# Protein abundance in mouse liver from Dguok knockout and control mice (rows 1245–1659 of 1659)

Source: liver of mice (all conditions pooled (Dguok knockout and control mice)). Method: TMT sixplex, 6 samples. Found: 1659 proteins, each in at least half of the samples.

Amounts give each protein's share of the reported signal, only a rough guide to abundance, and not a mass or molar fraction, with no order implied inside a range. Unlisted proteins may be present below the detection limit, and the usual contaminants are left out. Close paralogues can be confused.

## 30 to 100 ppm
gene_name,accession,name
9030617O03Rik,E9QMK9,Protein 9030617O03Rik
Abcf1,Q6P542,ATP-binding cassette sub-family F member 1
Acin1,Q9JIX8,Apoptotic chromatin condensation inducer in the nucleus
Acnat1,A2AKK5,Acyl-coenzyme A amino acid N-acyltransferase 1
Acsl4,Q9QUJ7,Long-chain-fatty-acid--CoA ligase 4
Actbl2,Q8BFZ3,Beta-actin-like protein 2
Actr2,P61161,Actin-related protein 2
Acyp1,E9QJT5,Acylphosphatase
Adss2,P46664,Adenylosuccinate synthetase isozyme 2
Afmid,Q8K4H1,Kynurenine formamidase
Ahnak2,F7CVJ5,Protein Ahnak2
Akr1c20,Q9CZU0,"MCG9092, isoform CRA_b"
Alcam,E9Q4G8,CD166 antigen
Aldh16a1,Q571I9,Aldehyde dehydrogenase family 16 member A1
Aldoc,P05063,Fructose-bisphosphate aldolase C
Ambp,Q07456,Protein AMBP
Anp32b,Q9EST5,Acidic leucine-rich nuclear phosphoprotein 32 family member B
Anxa3,O35639,Annexin A3
Ap2a1,P17426,AP-2 complex subunit alpha-1
Arhgdib,Q61599,Rho GDP-dissociation inhibitor 2
Arl1,P61211,ADP-ribosylation factor-like protein 1
Asah1,Q9WV54,Acid ceramidase
Asph,Q8CBM2,Aspartyl/asparaginyl beta-hydroxylase
Aspscr1,Q8VBT9,Tether containing UBX domain for GLUT4
Atg16l1,Q8C0J2,Autophagy-related protein 16-1
Atl2,E9QND8,Atlastin-2
Atl3,Q91YH5,Atlastin-3
Atp6v0d1,P51863,V-type proton ATPase subunit d 1
Bgn,P28653,Biglycan
Bnip1,Q6QD59,Vesicle transport protein SEC20
Btf3,Q64152,Transcription factor BTF3
C4b,P01029,Complement C4-B
Cacybp,Q9CXW3,Calcyclin-binding protein
Cad,B2RQC6,Multifunctional protein CAD
Capns1,O88456,Calpain small subunit 1
Cars1,Q9ER72,"Cysteine--tRNA ligase, cytoplasmic"
Cast,Q8CE80,Calpastatin
Cbr4,Q91VT4,3-oxoacyl-[acyl-carrier-protein] reductase
Cd2ap,Q9JLQ0,CD2-associated protein
Cdc37,Q61081,Hsp90 co-chaperone Cdc37
Cdh2,P15116,Cadherin-2
Cgn,E9QMC1,Cingulin
Chmp5,Q9D7S9,Charged multivesicular body protein 5
Ckb,Q04447,Creatine kinase B-type
Clic1,Q9Z1Q5,Chloride intracellular channel protein 1
Clic4,Q9QYB1,Chloride intracellular channel protein 4
Clpp,O88696,"ATP-dependent Clp protease proteolytic subunit, mitochondrial"
Cmas,Q99KK2,N-acylneuraminate cytidylyltransferase
Col18a1,E9QPX1,Collagen alpha-1(XVIII) chain
Copz1,P61924,Coatomer subunit zeta-1
Coq3,Q8BMS4,"Ubiquinone biosynthesis O-methyltransferase, mitochondrial"
Coro7,Q9D2V7,Coronin-7
Cox6a1,P43024,"Cytochrome c oxidase subunit 6A1, mitochondrial"
Cpne3,Q8BT60,Copine-3
Creld2,Q9CYA0,Protein disulfide isomerase Creld2
Crk,Q5ND50,Adapter molecule crk
Cryzl2,Q3UNZ8,Quinone oxidoreductase-like protein 2
Csde1,Q91W50,Cold shock domain-containing protein E1
Cse1l,Q9ERK4,Exportin-2
Cuta,Q9CQ89,Protein CutA
Cyp2c23,E9Q5K4,Cytochrome P450 2C44
Cyp2c68,K7N6C2,Protein Cyp2c68
Cyp2c69,E9PXC3,Protein Cyp2c69
Cyp2j5,O54749,Cytochrome P450 2J5
Cyp3a13,Q64464,Cytochrome P450 3A13
Cyp4a10,A2A977,Cytochrome P450 4A10
Cyp4v2,Q9DBW0,Cytochrome P450 4V2
Dazap1,Q9JII5,DAZ-associated protein 1
Dcn,P28654,Decorin
Ddx17,Q501J6,Probable ATP-dependent RNA helicase DDX17
Ddx6,P54823,Probable ATP-dependent RNA helicase DDX6
Dhrs11,Q3U0B3,Dehydrogenase/reductase SDR family member 11
Dkc1,Q9ESX5,H/ACA ribonucleoprotein complex subunit DKC1
Dlg1,H7BWY4,Disks large homolog 1
Dnaja3,Q99M87,"DnaJ homolog subfamily A member 3, mitochondrial"
Dpp4,P28843,Dipeptidyl peptidase 4
Eftud2,G3UZ34,116 kDa U5 small nuclear ribonucleoprotein component
Ehd1,Q9WVK4,EH domain-containing protein 1
Eif3h,Q91WK2,Eukaryotic translation initiation factor 3 subunit H
Eif4h,Q9WUK2,Eukaryotic translation initiation factor 4H
Eif6,O55135,Eukaryotic translation initiation factor 6
Endog,O08600,"Endonuclease G, mitochondrial"
Enpp1,P06802,Ectonucleotide pyrophosphatase/phosphodiesterase family member 1
Epb41l2,O70318,Band 4.1-like protein 2
Eps15,F6W2Q5,Epidermal growth factor receptor substrate 15
Eps8l2,Q99K30,Epidermal growth factor receptor kinase substrate 8-like protein 2
Ezr,P26040,Ezrin
FAM120A,Q6A0A9,Constitutive coactivator of PPAR-gamma-like protein 1
Fam162a,Q9D6U8,Protein FAM162A
Farsa,E9PWY9,Phenylalanine--tRNA ligase alpha subunit
Fis1,G3X9U9,"Fission 1 (Mitochondrial outer membrane) homolog (Yeast), isoform CRA_c"
Fkbp8,O35465,Peptidyl-prolyl cis-trans isomerase FKBP8
Fus,P56959,RNA-binding protein FUS
G6pc1,P35576,Glucose-6-phosphatase catalytic subunit 1
Gaa,P70699,Lysosomal alpha-glucosidase
Gale,Q8R059,UDP-glucose 4-epimerase
Gart,Q64737,Trifunctional purine biosynthetic protein adenosine-3
Gas2,P11862,Growth arrest-specific protein 2
Gda,Q9R111,Guanine deaminase
Gm5424,J3QNG0,
Gna12,P27600,Guanine nucleotide-binding protein subunit alpha-12
Gorasp2,Q99JX3,Golgi reassembly-stacking protein 2
Gstm4,Q8R5I6,Glutathione S-transferase Mu 4
Gykl1,Q8C635,Glycerol kinase-like 1
Hao2,Q9NYQ2,2-Hydroxyacid oxidase 2
Hmgn2,A3KGL9,Non-histone chromosomal protein HMG-17
Hnrnpll,Q921F4,Heterogeneous nuclear ribonucleoprotein L-like
Hsph1,E9Q0U7,Heat shock protein 105 kDa
Ifit1,Q64282,Antiviral innate immune response effector IFIT1
Ighg2c,F6TQW2,Protein Ighg2c
Impdh2,P24547,Inosine-5'-monophosphate dehydrogenase 2
Ina,P46660,Alpha-internexin
Itih2,Q61703,Inter-alpha-trypsin inhibitor heavy chain H2
Kars1,Q99MN1,Lysine--tRNA ligase
Kgd4,Q9CQX8,Alpha-ketoglutarate dehydrogenase component 4
Kif13b,E9Q4K7,Protein Kif13b
Kif5b,Q61768,Kinesin-1 heavy chain
Klc4,Q9DBS5,Kinesin light chain 4
Kpna3,O35344,Importin subunit alpha-4
Lamtor5,Q9D1L9,Ragulator complex protein LAMTOR5
Lgals3bp,Q07797,Galectin-3-binding protein
Lonp2,Q9DBN5,"Lon protease homolog 2, peroxisomal"
Lsm3,P62311,U6 snRNA-associated Sm-like protein LSm3
Magohb,Q9CQL1,Protein mago nashi homolog 2
Map4,P27546,Microtubule-associated protein 4
Mavs,Q8VCF0,Mitochondrial antiviral-signaling protein
Mecp2,Q9Z2D6,Methyl-CpG-binding protein 2
Mrc1,Q61830,Macrophage mannose receptor 1
Mri1,Q9CQT1,Methylthioribose-1-phosphate isomerase
Mtfr1l,Q9CWE0,Mitochondrial fission regulator 1-like
Mtx2,O88441,Metaxin-2
Myh10,Q5SV64,Myosin-10
Naglu,O88325,Alpha-N-acetylglucosaminidase
Nags,Q8R4H7,"N-acetylglutamate synthase, mitochondrial"
Nap1l1,P28656,Nucleosome assembly protein 1-like 1
Nap1l4,Q78ZA7,Nucleosome assembly protein 1-like 4
Nat2,P50295,Arylamine N-acetyltransferase 2
Naxd,Q9CZ42,ATP-dependent (S)-NAD(P)H-hydrate dehydratase
Ndufa2,Q9CQ75,NADH dehydrogenase [ubiquinone] 1 alpha subcomplex subunit 2
Ndufa7,Q9Z1P6,NADH dehydrogenase [ubiquinone] 1 alpha subcomplex subunit 7
Ndufa9,Q9DC69,"NADH dehydrogenase [ubiquinone] 1 alpha subcomplex subunit 9, mitochondrial"
Ndufaf2,Q59J78,NADH dehydrogenase [ubiquinone] 1 alpha subcomplex assembly factor 2
Ndufb5,Q9CQH3,"NADH dehydrogenase [ubiquinone] 1 beta subcomplex subunit 5, mitochondrial"
Ndufb7,Q9CR61,NADH dehydrogenase [ubiquinone] 1 beta subcomplex subunit 7
Nfu1,Q9QZ23,"NFU1 iron-sulfur cluster scaffold homolog, mitochondrial"
Nmt1,O70310,Glycylpeptide N-tetradecanoyltransferase 1
Nploc4,P60670,Nuclear protein localization protein 4 homolog
Nt5c2,E9Q9M1,Cytosolic purine 5'-nucleotidase
Nt5c3a,Q9D020,Cytosolic 5'-nucleotidase 3A
Nudt2,P56380,Bis(5'-nucleosyl)-tetraphosphatase [asymmetrical]
Ostf1,Q62422,Osteoclast-stimulating factor 1
Otub1,D3YWF6,Ubiquitin thioesterase OTUB1
P03977,P03977,Ig kappa chain V-III region 50S10.1
Pabpc4,Q91YZ8,"Poly(A) binding protein, cytoplasmic 4"
Pabpn1,Q8CCS6,Polyadenylate-binding protein 2
Pafah1b1,P63005,Platelet-activating factor acetylhydrolase IB subunit beta
Palmd,Q9JHU2,Palmdelphin
Pam16,Q9CQV1,Mitochondrial import inner membrane translocase subunit TIM16
Pctp,Q5SV41,Phosphatidylcholine transfer protein
Pea15,Q62048,Astrocytic phosphoprotein PEA-15
Pex19,Q8VCI5,Peroxisomal biogenesis factor 19
Pgm2,Q7TSV4,Phosphopentomutase
Pgp,Q8CHP8,Glycerol-3-phosphate phosphatase
Pgrmc2,Q80UU9,Membrane-associated progesterone receptor component 2
Phpt1,Q9DAK9,14 kDa phosphohistidine phosphatase
Phyhd1,Q9DB26,Phytanoyl-CoA dioxygenase domain-containing protein 1
Pla2g12b,Q99P27,Group XIIB secretory phospholipase A2-like protein
Pm20d1,Q8C165,N-fatty-acyl-amino acid synthase/hydrolase PM20D1
Pmpcb,Q9CXT8,Mitochondrial-processing peptidase subunit beta
Poldip2,Q91VA6,Polymerase delta-interacting protein 2
Ppm1b,Q99NF7,Ppm1b protein
Ppp1r7,Q3UM45,Protein phosphatase 1 regulatory subunit 7
Prkab1,Q9R078,5'-AMP-activated protein kinase subunit beta-1
Prpsap1,Q9D0M1,Phosphoribosyl pyrophosphate synthase-associated protein 1
Prrc2a,G3UX48,Protein PRRC2A
Psmb5,O55234,Proteasome subunit beta type-5
Ptges3l,A2A4P3,Alanyl-tRNA-editing protein Aarsd1
Ptrh2,Q8R2Y8,"Peptidyl-tRNA hydrolase 2, mitochondrial"
Pura,P42669,Transcriptional activator protein Pur-alpha
Rab21,P35282,Ras-related protein Rab-21
Rbm39,Q8VH51,RNA-binding protein 39
Rbpms,Q9WVB0,RNA-binding protein with multiple splicing
Rhoa,Q9QUI0,Transforming protein RhoA
Rmdn2,Q8BSE0,Regulator of microtubule dynamics protein 2
Rnf114,Q9ET26,E3 ubiquitin-protein ligase RNF114
Rnpep,E9PYF1,Aminopeptidase B
Rpl27a,P14115,Large ribosomal subunit protein uL15
Rps21,Q9CQR2,Small ribosomal subunit protein eS21
Rps27,Q6ZWU9,Small ribosomal subunit protein eS27
Rps27l,Q6ZWY3,Small ribosomal subunit protein eS27-like
Rsu1,Q01730,Ras suppressor protein 1
Rtn3,Q9ES97,Reticulon-3
Ruvbl1,P60122,RuvB-like 1
Sarnp,Q9D1J3,SAP domain-containing ribonucleoprotein
Scfd1,Q8BRF7,Sec1 family domain-containing protein 1
Scrn3,Q3TMH2,Secernin-3
Sec11a,D3YWT0,Signal peptidase complex catalytic subunit SEC11A
Sec22b,O08547,Vesicle-trafficking protein SEC22b
Selenbp2,Q63836,Selenium-binding protein 2
Sephs1,Q8BH69,"Selenide, water dikinase 1"
Septin9,Q80UG5,Septin-9
Serpina1c,Q00896,Alpha-1-antitrypsin 1-3
Serpina1d,Q00897,Alpha-1-antitrypsin 1-4
Sf3b2,Q3UJB0,Splicing factor 3B subunit 2
Sfpq,Q8VIJ6,"Splicing factor, proline- and glutamine-rich"
Skp1,Q9WTX5,S-phase kinase-associated protein 1
Slc16a1,P53986,Monocarboxylate transporter 1
Slc22a26,E9Q6M5,Protein Slc22a26
Snrnp200,Q6P4T2,U5 small nuclear ribonucleoprotein 200 kDa helicase
Snrnp70,Q62376,U1 small nuclear ribonucleoprotein 70 kDa
Snx6,Q6P8X1,Sorting nexin-6
Sptan1,P16546,"Spectrin alpha chain, non-erythrocytic 1"
Srm,Q64674,Spermidine synthase
Srp54,P14576,Signal recognition particle subunit SRP54
Srrm1,E9PUK6,Serine/arginine repetitive matrix protein 1
Stat1,Q8C3V4,Signal transducer and activator of transcription 1
Stat3,P42227,Signal transducer and activator of transcription 3
Strap,Q9Z1Z2,Serine-threonine kinase receptor-associated protein
Taf15,Q8BQ46,Protein Taf15
Tgfbi,P82198,Transforming growth factor-beta-induced protein ig-h3
Timm50,Q9D880,Mitochondrial import inner membrane translocase subunit TIM50
Tinagl1,Q99JR5,Tubulointerstitial nephritis antigen-like
Tmpo,Q61033,"Lamina-associated polypeptide 2, isoforms alpha/zeta"
Tnks1bp1,P58871,182 kDa tankyrase-1-binding protein
Tomm22,Q9CPQ3,Mitochondrial import receptor subunit TOM22 homolog
Tubb4a,Q9D6F9,Tubulin beta-4A chain
Ubqln1,Q8R317,Ubiquilin-1
Uchl3,Q9JKB1,Ubiquitin carboxyl-terminal hydrolase isozyme L3
Ufl1,Q8CCJ3,E3 UFM1-protein ligase 1
Ugt2b36,Q3UEP4,UDP-glucuronosyltransferase
Upf1,Q9EPU0,Regulator of nonsense transcripts 1
Urod,P70697,Uroporphyrinogen decarboxylase
Usp9x,Q4FE56,Ubiquitin carboxyl-terminal hydrolase
Xpnpep1,Q6P1B1,Xaa-Pro aminopeptidase 1

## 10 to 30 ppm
gene_name,accession,name
4732456N10Rik,E9Q1Z0,Protein 4732456N10Rik
Abcb4,P21440,Phosphatidylcholine translocator ABCB4
Abcc3,B2RX12,ATP-binding cassette sub-family C member 3
Abcc6,Q9R1S7,ATP-binding cassette sub-family C member 6
Acacb,E9Q4Z2,Acetyl-CoA carboxylase 2
Acbd3,Q8BMP6,Golgi resident protein GCP60
Acot9,Q9R0X4,"Acyl-coenzyme A thioesterase 9, mitochondrial"
Actr1b,Q8R5C5,Beta-centractin
Adss1,P28650,Adenylosuccinate synthetase isozyme 1
Afg3l2,Q8JZQ2,Mitochondrial inner membrane m-AAA protease component AFG3L2
Akap12,Q9WTQ5,A-kinase anchor protein 12
Aldoart1,Q9CPQ9,Fructose-bisphosphate aldolase
Anpep,P97449,Aminopeptidase N
Apoc3,E9QP56,Apolipoprotein C-III
Arih1,H9KV21,E3 ubiquitin-protein ligase ARIH1
Atp6v1g1,Q9CR51,V-type proton ATPase subunit G 1
Atp6v1h,Q8BVE3,V-type proton ATPase subunit H
Atxn10,P28658,Ataxin-10
AU022252,Q5EBG8,Uncharacterized protein C1orf50 homolog
BC021614,F6RWR5,Protein BC021614
Bub3,Q9WVA3,Mitotic checkpoint protein BUB3
Capn2,O08529,Calpain-2 catalytic subunit
Cavin2,Q63918,Caveolae-associated protein 2
Cbr3,Q8K354,Carbonyl reductase [NADPH] 3
Cds2,Q99L43,Phosphatidate cytidylyltransferase 2
Cdv3,Q4VAA2,Protein CDV3
Ces1a,E9PYP1,Protein Ces1a
Clec4f,P70194,C-type lectin domain family 4 member F
Clmn,Q8C5W0,Calmin
Cobll1,Q3UMF0,Cordon-bleu protein-like 1
Copg2,Q9QXK3,Coatomer subunit gamma-2
Cops2,P61202,COP9 signalosome complex subunit 2
Coro1a,O89053,Coronin-1A
Cpq,Q9WVJ3,Carboxypeptidase Q
Cutc,F8WHX2,Copper homeostasis protein cutC homolog
Cyp3a11,Q64459,Cytochrome P450 3A11
Dcps,Q9DAR7,m7GpppX diphosphatase
Ddah2,Q99LD8,Putative hydrolase DDAH2
Ddx21,Q9JIK5,Nucleolar RNA helicase 2
Deptor,B2ZRS5,DEP domain-containing mTOR-interacting protein
Dpp7,Q9ET22,Dipeptidyl peptidase 2
Drg1,P32233,Developmentally-regulated GTP-binding protein 1
Dsp,E9Q557,Desmoplakin
Dtx3l,Q3UIR3,E3 ubiquitin-protein ligase DTX3L
Eif3e,P60229,Eukaryotic translation initiation factor 3 subunit E
Eif4e,P63073,Eukaryotic translation initiation factor 4E
Emilin1,Q99K41,EMILIN-1
Erc1,F8VPM7,ELKS/Rab6-interacting/CAST family member 1
Ero1a,Q8R180,ERO1-like protein alpha
Erp29,P57759,Endoplasmic reticulum resident protein 29
Fam114a2,Q8VE88,Protein FAM114A2
Fermt2,Q8CIB5,Fermitin family homolog 2
Fip1l1,Q9D824,Pre-mRNA 3'-end-processing factor FIP1
G6pdx,Q00612,Glucose-6-phosphate 1-dehydrogenase X
Galk2,Q8BUU7,N-acetylgalactosamine kinase
Gm8994,E9PV04,Protein Gm8994
Gnb1,P62874,Guanine nucleotide-binding protein G(I)/G(S)/G(T) subunit beta-1
Gnpda1,D3Z0R5,Glucosamine-6-phosphate isomerase 1
Gpam,Q61586,"Glycerol-3-phosphate acyltransferase 1, mitochondrial"
H1-3,P43277,Histone H1.3
H2-L,P01897,"H-2 class I histocompatibility antigen, L-D alpha chain"
Hmbs,P22907,Porphobilinogen deaminase
Hmgb2,P30681,High mobility group protein B2
Hmgn5,Q9JL35,High mobility group nucleosome-binding domain-containing protein 5
Hspa1l,P16627,Heat shock 70 kDa protein 1-like
Hspa4l,P48722,Heat shock 70 kDa protein 4L
Iars1,Q8BU30,"Isoleucine--tRNA ligase, cytoplasmic"
Igbp1,Q61249,Immunoglobulin-binding protein 1
Ilf2,Q9CXY6,Interleukin enhancer-binding factor 2
Iqgap1,Q9JKF1,Ras GTPase-activating-like protein IQGAP1
Irgm1,Q5NCB5,Immunity-related GTPase family M protein 1
Ktn1,F8VQC7,Kinectin
Larp4,G3X9Q6,La-related protein 4
Larp4b,Q6A0A2,La-related protein 4B
Lman2,Q9DBH5,Vesicular integral-membrane protein VIP36
Lyz2,P08905,Lysozyme C-2
Man2a1,F6QMB7,Alpha-mannosidase 2
Man2c1,E9PZ88,Alpha-mannosidase 2C1
Map2k1,P31938,Dual specificity mitogen-activated protein kinase kinase 1
Mars,E9QB02,"Methionine--tRNA ligase, cytoplasmic"
Matr3,Q8K310,Matrin-3
Mgll,D3YYS6,Monoglyceride lipase
Mindy1,Q76LS9,Ubiquitin carboxyl-terminal hydrolase MINDY-1
Mrps31,Q61733,Small ribosomal subunit protein mS31
Mug2,P28666,Murinoglobulin-2
Myg1,F8WGG3,"UPF0160 protein MYG1, mitochondrial"
Ndufa12,Q7TMF3,NADH dehydrogenase [ubiquinone] 1 alpha subcomplex subunit 12
Ndufb9,Q9CQJ8,NADH dehydrogenase [ubiquinone] 1 beta subcomplex subunit 9
Ndufv3,Q3U422,"NADH dehydrogenase [ubiquinone] flavoprotein 3, mitochondrial"
Nedd4,P46935,E3 ubiquitin-protein ligase NEDD4
Nmi,O35309,N-myc-interactor
Nomo1,Q6GQT9,BOS complex subunit NOMO1
Pafah1b2,Q61206,Platelet-activating factor acetylhydrolase IB subunit alpha2
Parp9,Q8CAS9,Protein mono-ADP-ribosyltransferase PARP9
Pcyt1a,P49586,Choline-phosphate cytidylyltransferase A
Pdap1,Q3UHX2,28 kDa heat- and acid-stable phosphoprotein
Pepd,Q11136,Xaa-Pro dipeptidase
Pex5,D3Z600,Peroxisomal targeting signal 1 receptor
Pfkl,P12382,"ATP-dependent 6-phosphofructokinase, liver type"
Pgm3,Q9CYR6,Phosphoacetylglucosamine mutase
Plin3,Q9DBG5,Perilipin-3
Pnpo,Q91XF0,Pyridoxine-5'-phosphate oxidase
Ppp1cc,P63087,Serine/threonine-protein phosphatase PP1-gamma catalytic subunit
Ppp1r12a,Q9DBR7,Protein phosphatase 1 regulatory subunit 12A
Ppp2r2a,Q6P1F6,Serine/threonine-protein phosphatase 2A 55 kDa regulatory subunit B alpha isoform
Ppp6r3,G5E8R4,"SAPS domain family, member 3, isoform CRA_c"
Prelp,Q9JK53,Prolargin
Prrc2c,Q3TLH4,Protein PRRC2C
Psmd10,Q9Z2X2,26S proteasome non-ATPase regulatory subunit 10
Psmd7,P26516,26S proteasome non-ATPase regulatory subunit 7
Ptpn11,P35235,Tyrosine-protein phosphatase non-receptor type 11
Purb,O35295,Transcriptional regulator protein Pur-beta
Pygb,Q8CI94,"Glycogen phosphorylase, brain form"
Pygm,E9PUM3,Phosphorylase
Rbm8a,Q9CWZ3,RNA-binding protein 8A
Rbx1,P62878,E3 ubiquitin-protein ligase RBX1
Rpl19,P84099,Large ribosomal subunit protein eL19
Sec24d,Q6NXL1,Protein Sec24d
Selenoo,Q9DBC0,"Protein adenylyltransferase SelO, mitochondrial"
Sf3b1,G5E866,Splicing factor 3B subunit 1
Sf3b3,Q921M3,Splicing factor 3B subunit 3
Sfn,O70456,14-3-3 protein sigma
Sfxn5,Q925N0,Sideroflexin-5
Sirt3,D3YTK6,NAD-dependent protein deacetylase sirtuin-3
Slc4a1,P04919,Band 3 anion transport protein
Slk,O54988,STE20-like serine/threonine-protein kinase
Snx12,Q3TGS7,"Sorting nexin 12, isoform CRA_b"
Sorbs1,D3Z5J3,Sorbin and SH3 domain-containing protein 1
Srr,Q9QZX7,Serine racemase
Srrt,Q99MR6,Serrate RNA effector molecule homolog
Taco1,Q8K0Z7,Translational activator of cytochrome c oxidase 1
Tjp2,Q9Z0U1,Tight junction protein 2
Trappc3,O55013,Trafficking protein particle complex subunit 3
Tsfm,Q9CZR8,"Elongation factor Ts, mitochondrial"
Tubb6,Q922F4,Tubulin beta-6 chain
Twf1,Q91YR1,Twinfilin-1
Txnrd2,Q9JLT4,"Thioredoxin reductase 2, mitochondrial"
Ubr4,A2AN08,E3 ubiquitin-protein ligase UBR4
Ubxn1,Q922Y1,UBX domain-containing protein 1
Ybx3,Q9JKB3,Y-box-binding protein 3
Zc3h14,Q8BJ05,Zinc finger CCCH domain-containing protein 14

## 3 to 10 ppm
gene,protein_id,protein
3110003A17Rik,E9QMV2,Protein Gm6314
Armc1,Q9D7A8,Armadillo repeat-containing protein 1
Capg,Q99LB4,"Capping protein (Actin filament), gelsolin-like"
Cfhr2,Q4LDF6,Protein Cfhr2
Cyp2b23,E9Q593,Protein Cyp2b23
Dnm1l,Q8K1M6,Dynamin-1-like protein
Dsg2,O55111,Desmoglein-2
Dtd2,Q8BHA3,D-aminoacyl-tRNA deacylase 2
Dync1i2,A2BFF8,Cytoplasmic dynein 1 intermediate chain 2
Fam136a,Q9CR98,Protein FAM136A
Fuom,F6SJM7,Uncharacterized protein
Gnai3,Q9DC51,Guanine nucleotide-binding protein G(i) subunit alpha-3
Hcfc1,Q61191,Host cell factor 1
Hmga1,P17095,High mobility group protein HMG-I/HMG-Y
Hspa1a,Q61696,Heat shock 70 kDa protein 1A
Hspa2,P17156,Heat shock-related 70 kDa protein 2
Kng2,Q6S9I2,HMW-kininogen-II variant
Larp1,Q6ZQ58,La-related protein 1
Myh11,E9QPE7,Myosin-11
Nsdhl,Q9R1J0,"Sterol-4-alpha-carboxylate 3-dehydrogenase, decarboxylating"
Nucks1,Q80XU3,Nuclear ubiquitous casein and cyclin-dependent kinase substrate 1
Pym1,Q8CHP5,Partner of Y14 and mago
Rad23a,Q3TN85,UV excision repair protein RAD23 homolog A
Ranbp2,Q9ERU9,E3 SUMO-protein ligase RanBP2
Sec24c,G3X972,Protein Sec24c
Sirt2,Q8VDQ8,NAD-dependent protein deacetylase sirtuin-2
Taok3,Q3V3K3,Serine/threonine-protein kinase TAO3
Tns1,E9Q0S6,Tensin-1
Vat1,Q62465,Synaptic vesicle membrane protein VAT-1 homolog

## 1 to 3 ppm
gene,accession,protein
Atxn2,O70305,Ataxin-2
Cdkn2aip,Q8BI72,CDKN2A-interacting protein
Ces1b,D3Z5G7,Protein Ces1b
Fubp1,Q3TUE1,Far upstream element-binding protein 1
H2-Q10,P01898,"H-2 class I histocompatibility antigen, Q10 alpha chain"
Kif21a,E9Q0J5,Kinesin-like protein KIF21A
Myh14,Q6URW6,Myosin-14
Ppie,Q9QZH3,Peptidyl-prolyl cis-trans isomerase E
Tln2,Q71LX4,Talin-2

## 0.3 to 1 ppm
gene,accession,protein_name
Gmppb,Q8BTZ7,Mannose-1-phosphate guanylyltransferase catalytic subunit beta
Hnrnpul2,Q00PI9,Heterogeneous nuclear ribonucleoprotein U-like protein 2